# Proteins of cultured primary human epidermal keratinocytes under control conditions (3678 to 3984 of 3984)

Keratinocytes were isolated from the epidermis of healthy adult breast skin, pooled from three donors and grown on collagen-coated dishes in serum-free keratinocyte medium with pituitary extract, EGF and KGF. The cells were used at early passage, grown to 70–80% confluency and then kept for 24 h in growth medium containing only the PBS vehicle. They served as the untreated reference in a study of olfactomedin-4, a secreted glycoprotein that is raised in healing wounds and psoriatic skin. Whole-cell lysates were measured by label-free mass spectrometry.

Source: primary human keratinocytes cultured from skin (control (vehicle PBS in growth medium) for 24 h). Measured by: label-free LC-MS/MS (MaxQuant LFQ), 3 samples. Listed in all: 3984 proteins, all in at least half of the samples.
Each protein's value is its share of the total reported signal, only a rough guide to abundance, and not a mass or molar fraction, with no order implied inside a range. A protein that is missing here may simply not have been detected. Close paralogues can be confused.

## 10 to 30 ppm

• ABCB8
• ABHD12
• ADAM15
• ADD3
• AJUBA
• AK6
• ALG9
• ANAPC1
• ANAPC4
• ANKRD17
• AP4S1
• ARID1A
• ARMC8
• ATP6V0A1
• ATPAF1
• ATXN3
• BDH1
• BIRC6
• BLOC1S6
• C17orf75
• CASK
• CCDC93
• CCM2
• CCNT1/CCNT2
• CDC42EP2
• CHID1
• CMBL
• COX8A
• CPPED1
• CRAT
• CSNK1G3/CSNK1G2
• CUSTOS
• CWC27
• DAGLB
• DCAF1
• DCAF8
• DHX32
• DNAJA3
• DNTTIP2
• DSC2
• EARS2
• EEF2K
• EFR3A
• EIF2D
• ENDOG
• EPPK1
• ERAL1
• ERCC2
• EXOG
• FAM120B
• FAM169A
• FAM83G
• FBXO30
• FCGRT
• FECH
• FHIP2B
• FKBP15
• FXR2
• GIT2
• GOLGA2
• GPAT4
• GPR108
• GRIPAP1
• GSTM2
• GTF2H2C/GTF2H2
• H6PD
• HEATR3
• HOOK2
• HP1BP3
• HPS6
• HPSE
• IFT74
• INHBA
• INTS13
• INTS4
• INTS6
• IPO8
• KANK1
• LDAH
• LPCAT4
• LPIN3
• LRRC8E
• LRSAM1
• MAP1S
• MCUB
• METTL1
• MIEN1
• MOB3B
• MORC3
• MPZL2
• MROH1
• MRPL10
• MRPL17
• MRPL39
• MRPS5
• MRPS9
• MTFR1L
• MTMR12
• MTMR9
• NCDN
• NDUFAF7
• NUB1
• NUP153
• OGT
• OPLAH
• OSBPL1A
• PAFAH2
• PARN
• PARP14
• PARP9
• PATL1
• PDCD11
• PI4KA
• PISD
• PNN
• POGLUT1
• POLR3B
• PPP3CB
• PSMG3
• PTPMT1
• PYM1
• RABEP1
• RABGAP1L
• RHOB
• RIGI
• RIPK3
• RND3
• RNF213
• SAMD4B
• SAMD9
• SAMHD1
• SEC22A
• SELENOI
• SERPINB3/SERPINB4
• SIRT2
• SMAD5/SMAD1
• SMG9
• SMURF2
• SNX33
• SOWAHC
• SOX15
• STON2
• TBC1D8B/TBC1D8
• TELO2
• TFB2M
• TFIP11
• THOC6
• TMCC3
• TOE1
• TRAF2
• TRAFD1
• TRAPPC11
• TRAPPC12
• TRAPPC2B/TRAPPC2
• TRIM56
• TSPAN31/TSPAN13
• TTC39B
• TXLNG
• UBAC1
• UBASH3B
• UPF2
• UTP15
• UTP18
• VKORC1L1
• VPS8
• WDR13
• WIPF2
• XAB2
• ZNF330
• ZWILCH

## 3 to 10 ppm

• ABTB3
• AGRN
• AP4E1
• ARHGAP35
• ARRB2
• ATG9A
• ATL1
• ATM
• ATP6V0A2
• B4GALT7
• BORCS6
• CDK16
• CDKN2AIP
• CEP170
• CEP97
• CHD2/CHD1
• CLMN
• CNOT11
• CNOT3
• CNOT4
• CNOT6L/CNOT6
• CYP27B1
• DDX56
• DDX60
• DHODH
• DOCK1
• DPH6
• DYM
• DYNC2H1
• ECM1
• EDC3
• EDEM3
• EHBP1L1
• EHHADH
• ERCC3
• ESF1
• EXD2
• FARS2
• FCSK
• FLYWCH2
• FST
• FTO
• GAN
• GCAT
• GJB2
• GSDMA
• GTPBP10
• HDHD3
• HEATR5B
• INTS1
• IRAK1
• JUN
• KCTD10
• KCTD9
• KDM3B
• KRI1
• L1CAM
• LANCL2
• LIPE
• LRCH1
• MALL
• MAP2K7
• MAP3K7
• MED1
• MED12
• MED14
• MED24
• METTL15P1/METTL15
• METTL2B
• MICAL3
• MMAA
• MRPL48
• MRPS26
• MSH3
• MST1R
• MTA3
• NBEAL1
• NCAPH
• NEDD4
• NF1
• NLRP10
• NMRAL1
• NOM1
• P3H4
• PARD3
• PDE1C
• PIK3CA
• PIP4P1
• PLD2
• POLD3
• POMK
• PPIP5K2
• PRKRA
• PXDN
• PYROXD1
• RB1
• RBM7
• RBPMS/RBPMS2
• REL
• RFX1
• RIPOR1
• RMC1
• SCAF4
• SCAF8
• SCRN3
• SLC12A2
• SLC30A5
• SLC43A3
• SMARCB1
• SMG5
• SMIM12
• SMTN
• STAT5B/STAT5A
• SUN1
• TBC1D10B
• TCF25
• TFB1M
• TGM2
• THOC5
• TINAGL1
• TMEM200A
• TNFAIP3
• TRAF6
• TRRAP
• TUBGCP4
• TYSND1
• UBE2Q1
• UBR2
• USP19
• USP34
• VPS13A
• VPS41
• WDR48
• XPNPEP3
• ZFYVE16

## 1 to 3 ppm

• GCC1
• PARP12